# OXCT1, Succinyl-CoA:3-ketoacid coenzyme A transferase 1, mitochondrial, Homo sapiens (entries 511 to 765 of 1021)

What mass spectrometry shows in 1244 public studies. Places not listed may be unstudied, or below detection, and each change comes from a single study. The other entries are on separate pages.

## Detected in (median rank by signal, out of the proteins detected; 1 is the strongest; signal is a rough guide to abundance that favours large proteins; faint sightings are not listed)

- saliva — no. 760 of 1200 (1 study)
- SW1990 cells — no. 1800 of 7000 (1 study)
- H460 cells — no. 1500 of 4800 (2 studies, 1400 to 1600)
- peripheral blood leukocytes — no. 1400 of 4100 (1 study)
- frontal lobe — no. 1200 of 3000 (1 study)
- cardiac fibroblasts — no. 1300 of 3200 (2 studies, 720 to 1800)
- skeletal muscle fibers — no. 1200 of 2700 (2 studies, 840 to 1500)
- melanoma — no. 1900 of 7300 (3 studies, 1500 to 4900)
- epithelial cells — no. 1200 of 2900 (1 study)
- NLF cells — no. 1300 of 3600 (1 study)
- CaOV3 cells — no. 1600 of 5000 (1 study)
- metastatic pancreatic ductal adenocarcinoma tumor — no. 1900 of 7000 (1 study)
- skin organoid epidermis — no. 1900 of 7100 (1 study)
- olfactory mucosa — no. 1300 of 3300 (1 study)
- IMR-90 cells — no. 2000 of 7500 (1 study)
- IMR-32 cells — no. 1300 of 3200 (1 study)
- carotid artery — no. 1100 of 2200 (1 study)
- pancreatic islets — no. 1700 of 5800 (2 studies, 1500 to 2000)
- SUIT-2 cells — no. 1100 of 2500 (1 study)
- liver endothelial cells — no. 2100 of 8400 (1 study)
- A673 cells — no. 1800 of 5900 (2 studies, 640 to 2900)
- femoral artery — no. 1400 of 3600 (1 study)
- amniotic fluid cells — no. 1200 of 2700 (1 study)
- cartilage chondrocytes — no. 1300 of 3100 (1 study)
- ARPE-19 cells — no. 1900 of 6600 (2 studies, 1800 to 1900)
- SET-2 cells — no. 1800 of 5900 (1 study)
- SEM cells — no. 2100 of 8100 (1 study)
- 2-cell embryo — no. 1800 of 6100 (1 study)
- hCMEC/D3 cells — no. 1700 of 5500 (2 studies, 520 to 3000)
- luminal progenitor cells — no. 1800 of 5800 (1 study)
- colon cancer cells — no. 1800 of 6100 (1 study)
- BJ fibroblasts — no. 1200 of 2500 (1 study)
- monocytes — no. 1300 of 2900 (4 studies, 930 to 1900)
- skin fibroblasts — no. 1500 of 4100 (9 studies, middle half 930 to 1800)
- air-liquid interface bronchial epithelial cultures (Homo sapiens with Rhinovirus C) — no. 1000 of 1900 (1 study)
- oocytes — no. 1000 of 1900 (1 study)
- RD cells — no. 2100 of 7700 (2 studies, 1100 to 3100)
- mesangial cells — no. 2000 of 6800 (1 study)
- coronary artery endothelial cells — no. 1500 of 3900 (4 studies, 720 to 2100)
- HCT-15 cells — no. 1800 of 5900 (2 studies, 1700 to 2000)
- lung endothelial cells — no. 2200 of 8500 (1 study)
- pancreatic duct-like organoids — no. 1700 of 5200 (2 studies, 1200 to 2200)
- bone marrow reticulocytes — no. 990 of 1700 (1 study)
- ES-2 cells — no. 1700 of 4800 (1 study)
- mammary xenograft tumor (Homo sapiens with Mus musculus) — no. 2200 of 8100 (1 study)
- U251 cells — no. 1800 of 5400 (3 studies, 1200 to 2000)
- ileum — no. 1400 of 3500 (1 study)
- colorectal cancer organoids — no. 1900 of 6200 (3 studies, 1700 to 3400)
- articular chondrocytes — no. 2100 of 7200 (1 study)
- fibroblasts (Homo sapiens with human cytomegalovirus) — no. 2000 of 6600 (1 study)
- lung adenocarcinoma cells — no. 2100 of 7100 (2 studies, 1800 to 2300)
- sputum — no. 1200 of 2600 (1 study)
- ovarian tumor — no. 2100 of 7300 (3 studies, 1600 to 2300)
- distal colon — no. 970 of 1600 (1 study)
- iPSC-derived cardiomyocyte differentiation culture — no. 1600 of 4400 (1 study)
- Huh7 cells — no. 2100 of 7600 (7 studies, 420 to 4500)
- SW48 cells — no. 1400 of 3400 (1 study)
- NIH:OVCAR-3 cells — no. 1700 of 4900 (1 study)
- SCC61 cells — no. 1400 of 3300 (1 study)
- kidney organoids — no. 1600 of 4200 (1 study)
- low-grade serous ovarian cancer cells — no. 1400 of 3400 (1 study)
- astrocytes — no. 1600 of 4000 (3 studies, 530 to 2500)
- HBEC3-KT cells — no. 1700 of 4600 (1 study)
- iPS cells — no. 1500 of 3800 (4 studies, 1300 to 3000)
- breast tumor — no. 1600 of 4400 (6 studies, 920 to 2700)
- EBC-1 cells — no. 1800 of 5000 (2 studies, 1600 to 1900)
- iPSC-derived myoblasts — no. 1900 of 5700 (1 study)
- limbal epithelial stem cells — no. 1600 of 4100 (1 study)
- lung tumor — no. 1700 of 4700 (5 studies, 970 to 2400)
- SU-DIPGXIII cells — no. 1300 of 2600 (1 study)
- jejunal enteroids — no. 2100 of 6700 (1 study)
- cardiac endothelial cells — no. 2300 of 8400 (1 study)
- intervertebral disc (Homo sapiens with Mycobacterium tuberculosis) — no. 940 of 1400 (1 study)
- PC-3 cells — no. 1900 of 5800 (8 studies, middle half 1400 to 2200)
- colorectal tumor — no. 1600 of 4000 (5 studies, 1000 to 2300)
- ascending colon — no. 1200 of 2300 (1 study)
- brainstem organoids — no. 1400 of 3000 (1 study)
- cortical plate — no. 1300 of 2600 (1 study)
- Calu-3 cells — no. 2200 of 7400 (2 studies, 1500 to 3000)
- skeletal muscle — no. 1300 of 2400 (10 studies, middle half 920 to 1500)
- A431 cells — no. 1700 of 4400 (3 studies, 1000 to 2600)
- HaCaT cells — no. 2000 of 5800 (5 studies, 800 to 3000)
- MCF-7 cells — no. 1900 of 5400 (22 studies, middle half 1300 to 2500)
- PANC-1 cells — no. 2200 of 7200 (4 studies, 2000 to 3500)
- urinary bladder — no. 1800 of 4600 (1 study)
- bronchial epithelial cells (Homo sapiens with Severe acute respiratory syndrome coronavirus 2) — no. 1900 of 5400 (1 study)
- Calu-3 cells (Homo sapiens with Severe acute respiratory syndrome coronavirus 2) — no. 2300 of 7400 (4 studies, 1700 to 2900)
- ML-2 cells — no. 2000 of 5800 (1 study)
- HFF cells infected with parasites (Toxoplasma gondii with Homo sapiens) — no. 1700 of 4000 (1 study)
- proximal colon — no. 1100 of 1600 (1 study)
- bronchial epithelial cells — no. 1600 of 3600 (2 studies, 1200 to 2000)
- brain microvascular endothelial cells — no. 1900 of 4900 (5 studies, 1500 to 3100)
- terminal ileum — no. 1100 of 1500 (1 study)
- colon organoids — no. 2000 of 5400 (2 studies, 1900 to 2100)
- prostate cancer organoids — no. 2300 of 7100 (1 study)
- 451Lu cells — no. 1700 of 4000 (1 study)
- Caco-2 cells — no. 2200 of 6800 (3 studies, 1300 to 2900)
- SK-MEL-239 cells — no. 1900 of 4700 (1 study)
- paraganglioma — no. 1600 of 3500 (1 study)
- jejunal enterocytes — no. 2200 of 6200 (1 study)
- dental pulp stem cells — no. 1800 of 4400 (1 study)
- NCI-H2030 cells — no. 2100 of 5600 (2 studies, 1800 to 2400)
- myotubes — no. 1400 of 2500 (3 studies, 930 to 2300)
- WI-38 cells — no. 1400 of 2500 (1 study)
- rectal cancer — no. 1800 of 4000 (1 study)
- SW480 and SW620 cells — no. 1700 of 3700 (1 study)
- H1299 cells — no. 2400 of 7500 (2 studies, 2400 to 2500)
- ventricular zone — no. 1400 of 2600 (1 study)
- Caki-1 cells — no. 1500 of 2800 (2 studies, 780 to 2200)
- bronchial epithelial cells (Homo sapiens with Severe acute respiratory syndrome-related coronavirus) — no. 2100 of 5400 (1 study)
- cytotrophoblast progenitor cells — no. 1500 of 2900 (1 study)
- AC16 cells (Homo sapiens with Severe acute respiratory syndrome coronavirus 2) — no. 1900 of 4400 (1 study)
- SKOV3-IP1 cells — no. 2300 of 6300 (1 study)
- semen — no. 1200 of 1800 (1 study)
- appendix — no. 1300 of 2000 (1 study)
- OCI cells — no. 1600 of 2900 (1 study)
- blastocyst — no. 2200 of 5800 (1 study)
- neural stem cell spheroids — no. 1500 of 2600 (1 study)
- hepatocyte-like cells — no. 1700 of 3300 (1 study)
- esophageal epithelium — no. 1500 of 2500 (1 study)
- teratoma — no. 1700 of 3400 (1 study)
- SNU-423 cells — no. 2400 of 6600 (1 study)
- lung microvascular endothelial cells — no. 2000 of 4600 (1 study)
- pancreatic cancer cell lines — no. 1800 of 3500 (1 study)
- SK-HEP-1 cells — no. 1800 of 3600 (1 study)
- H1975 cells — no. 1600 of 3000 (1 study)
- AGS cells — no. 2200 of 5300 (3 studies, 2000 to 4000)
- HPDE cells — no. 1500 of 2500 (1 study)
- blood outgrowth endothelial cells — no. 2800 of 8300 (1 study)
- PANC-1 and stellate cell co-culture — no. 1400 of 2200 (1 study)
- sonicate fluid — no. 1600 of 2700 (1 study)
- placenta barrier model — no. 2600 of 7000 (1 study)
- stem cell-derived islets — no. 2100 of 4700 (1 study)
- U937 cells — no. 2300 of 5400 (6 studies, 1500 to 2900)
- stratum corneum — no. 1800 of 3500 (1 study)
- MO3.13 cells — no. 1600 of 2600 (2 studies, 1200 to 2000)
- T47D cells — no. 2000 of 4300 (4 studies, 1300 to 3800)
- A375R cells — no. 2300 of 5600 (1 study)
- H226 cells — no. 1800 of 3100 (1 study)
- 1411H cells — no. 1400 of 2100 (1 study)
- epidermis of skin equivalent — no. 1900 of 3700 (1 study)
- SK-MEL-2 cells — no. 2600 of 6600 (1 study)
- exocrine pancreas parenchyma — no. 1600 of 2500 (1 study)
- OE33 cells — no. 2200 of 4600 (2 studies, 1900 to 2400)
- epithelium overlying fibroblastic foci — no. 1600 of 2500 (1 study)
- jejunal mucosa — no. 2600 of 6400 (1 study)
- low-density neutrophils — no. 1800 of 3200 (1 study)
- intermediate monocytes — no. 2100 of 4100 (1 study)
- SNU-387 cells — no. 2600 of 6300 (2 studies, 2200 to 3000)
- colorectal adenoma — no. 2300 of 5200 (2 studies, 1700 to 3000)
- SW1463 cells — no. 3000 of 8600 (1 study)
- PC-3 and PC-3M cells — no. 1700 of 2600 (1 study)
- HFF-1 cells — no. 2400 of 5400 (3 studies, 1200 to 2700)
- LN-229 cells — no. 1800 of 2900 (1 study)
- neutrophils — no. 1900 of 3200 (3 studies, 1700 to 2600)
- LN-18 cells — no. 1600 of 2300 (1 study)
- HGEK-16 gingival keratinocytes (Homo sapiens with Aggregatibacter aphrophilus with Aggregatibacter actinomycetemcomitans) — no. 1900 of 3300 (1 study)
- MDA-MB-231 cells — no. 2500 of 5600 (18 studies, middle half 1400 to 3000)
- mature monocyte-derived dendritic cells — no. 2000 of 3800 (1 study)
- small airway — no. 1700 of 2600 (1 study)
- HGEK-16 gingival keratinocytes (Homo sapiens with Aggregatibacter aphrophilus) — no. 1900 of 3300 (1 study)
- KGN cells — no. 2200 of 4600 (2 studies, 2000 to 2500)
- HGEK-16 gingival keratinocytes — no. 1900 of 3100 (1 study)
- HGEK-16 gingival keratinocytes (Homo sapiens with Aggregatibacter actinomycetemcomitans) — no. 1900 of 3300 (1 study)
- HPAF-II cells — no. 2100 of 3800 (2 studies, 1800 to 2400)
- Huh7 xenograft tumor (Homo sapiens with Mus musculus) — no. 2300 of 4400 (1 study)
- monocyte-derived macrophages — no. 2600 of 5800 (5 studies, 1200 to 2900)
- telencephalic organoids — no. 2600 of 5900 (1 study)
- ovarian carcinoma — no. 2300 of 4400 (1 study)
- hepatic progenitor cells — no. 2000 of 3400 (1 study)
- ECRF24 cells — no. 2000 of 3300 (1 study)
- melanoma tumor — no. 1800 of 2700 (1 study)
- MDA-MB-415 cells — no. 2200 of 4000 (1 study)
- SK-OV-3 cells — no. 2300 of 4400 (4 studies, 1900 to 2700)
- skull — no. 2500 of 5100 (1 study)
- 2102Ep cells — no. 2000 of 3200 (1 study)
- HK-2 cells (Homo sapiens with Severe acute respiratory syndrome coronavirus 2) — no. 2300 of 4300 (1 study)
- NB4 cells — no. 2500 of 4900 (2 studies, 2500 to 2600)
- pancreas — no. 2900 of 6200 (3 studies, 1600 to 2900)
- SQ20B cells — no. 2100 of 3200 (1 study)
- LUHMES cells — no. 2500 of 4700 (2 studies, 2000 to 3100)
- VL-17A cells — no. 2900 of 6100 (1 study)
- UM-UC-3 cells — no. 2400 of 4100 (2 studies, 2000 to 2800)
- blood neutrophils — no. 2300 of 3900 (6 studies, 1400 to 2700)
- monocyte-derived mature dendritic cells — no. 2400 of 3900 (1 study)
- intestinal organoid monolayers (Homo sapiens with microbial community) — no. 3000 of 6300 (1 study)
- HFF-1 cells (Homo sapiens with Monkeypox virus) — no. 2100 of 3000 (1 study)
- exocrine pancreas — no. 2900 of 5800 (2 studies, 1900 to 3900)
- OVSAHO cells — no. 2800 of 5000 (1 study)
- bile duct — no. 2700 of 4600 (1 study)
- MCF7 and T47D cells — no. 3400 of 7400 (1 study)
- A549-ACE2 cells (Homo sapiens with Severe acute respiratory syndrome coronavirus 2) — no. 2900 of 5200 (1 study)
- microglia — no. 3400 of 7200 (1 study)
- macrophages — no. 2400 of 3600 (2 studies, 2200 to 2700)
- vertebra — no. 3100 of 5700 (1 study)
- monocyte-derived mature dendritic cells (Homo sapiens with Human alphaherpesvirus 2) — no. 2500 of 3800 (1 study)
- cultured adipocytes — no. 3200 of 6000 (1 study)
- pelvis — no. 3100 of 5400 (1 study)
- monocyte-derived mature dendritic cells (Homo sapiens with Human alphaherpesvirus 1) — no. 2600 of 3900 (1 study)
- A549-ACE2 cells — no. 3000 of 5100 (1 study)
- 293T cells — no. 3700 of 7600 (1 study)
- oral squamous cell carcinoma — no. 2900 of 4600 (1 study)
- liver — no. 3000 of 4800 (6 studies, 1500 to 3900)
- lentoid bodies — no. 4000 of 8700 (1 study)
- 293T cells (Homo sapiens with Severe acute respiratory syndrome coronavirus 2) — no. 3800 of 7600 (1 study)
- HEK293T cells (Homo sapiens with Severe acute respiratory syndrome coronavirus 2) — no. 3100 of 5200 (1 study)
- HepG2 cells — no. 3800 of 7400 (12 studies, middle half 2700 to 4400)
- H4 cells — no. 3200 of 5100 (1 study)
- trophectoderm-like cells — no. 4200 of 8600 (1 study)
- UT-7 cells — no. 3500 of 5900 (1 study)
- JeKo-1 cells — no. 3400 of 5500 (1 study)
- AsPC-1 cells — no. 3800 of 6700 (1 study)
- pelvis bone marrow — no. 3500 of 5500 (1 study)
- Hep3B2.1-7 cells — no. 3900 of 6600 (1 study)
- TIG-3 cells — no. 4000 of 6700 (1 study)
- Huh7 cells (Homo sapiens with Severe acute respiratory syndrome coronavirus 2) — no. 4400 of 7600 (1 study)
- patient-derived tumoroids — no. 4300 of 6600 (1 study)
- RCC4 cells — no. 4300 of 6300 (1 study)
- Huh7 cells (Homo sapiens with SARS coronavirus) — no. 4500 of 6500 (1 study)
- LM2 cells — no. 5000 of 7400 (1 study)

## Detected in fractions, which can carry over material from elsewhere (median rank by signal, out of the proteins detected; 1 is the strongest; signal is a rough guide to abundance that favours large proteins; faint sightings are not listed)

- brain, sarkosyl-insoluble fraction — no. 48 of 2500 (1 study)
- cerebral cortex, synaptoneurosomes — no. 90 of 5400 (1 study)
- angular gyrus, Sarkosyl-soluble fraction — no. 90 of 4000 (1 study)
- retina, lysis buffer extract — no. 150 of 4400 (1 study)
- substantia nigra, synaptosomes — no. 78 of 1100 (1 study)
- angular gyrus, sarkosyl-insoluble fraction — no. 220 of 7500 (1 study)
- U2OS cells, mitochondria — no. 120 of 2100 (1 study)
- fibroblasts, mitochondria — no. 130 of 2300 (1 study)
- SH-SY5Y cells, mitochondria — no. 150 of 3000 (1 study)
- SiHa cells, cytoplasm — no. 130 of 2200 (1 study)
- HEK293 cells, mitochondria — no. 170 of 2900 (7 studies, 80 to 650)
- white matter, extracellular vesicles — no. 250 of 3500 (1 study)
- Brodmann area 39 cortex, sarkosyl-insoluble fraction — no. 150 of 1200 (1 study)
- cerebral cortex, sarkosyl-insoluble fraction — no. 180 of 1800 (1 study)
- frontal cortex, aggregate-depleted supernatant — no. 180 of 1500 (1 study)
- U2OS cells, mitochondrial membranes — no. 300 of 3600 (1 study)
- HCT116 cells, mitochondria — no. 160 of 1000 (1 study)
- HAP1 cells, mitochondria — no. 260 of 2700 (1 study)
- U2OS cells, mitochondria-enriched membranes — no. 320 of 3900 (1 study)
- spinal cord, synaptoneurosomes — no. 400 of 5500 (1 study)
- brain, total lysate — no. 190 of 1100 (1 study)
- LAPC-4 cells, extracellular vesicles — no. 440 of 5600 (1 study)
- hippocampus, lysis buffer extract — no. 400 of 4300 (1 study)
- retina, RIPA buffer extract — no. 420 of 4600 (1 study)
- engineered vascular tissue, soluble extract — no. 590 of 8100 (1 study)
- fibroblasts, mitochondria-enriched membranes — no. 390 of 3100 (1 study)
- apoptotic bodies, extracellular vesicles — no. 340 of 2200 (1 study)
- metastatic melanoma tissue, extracellular vesicles — no. 560 of 6000 (1 study)
- cerebral cortex, insoluble fraction — no. 260 of 1200 (1 study)
- iPSC-derived cortical neurons, insoluble fraction — no. 440 of 3200 (1 study)
- engineered vascular tissue, ECM-enriched extract (guanidine) — no. 690 of 7800 (1 study)
- glioblastoma cells, culture medium — no. 380 of 2300 (1 study)
- HEK293T cells, mitochondria — no. 430 of 2800 (3 studies, 220 to 720)
- cerebral cortex, synaptosomes — no. 240 of 840 (1 study)
- frontal cortex, sarkosyl-insoluble fraction — no. 390 of 2100 (1 study)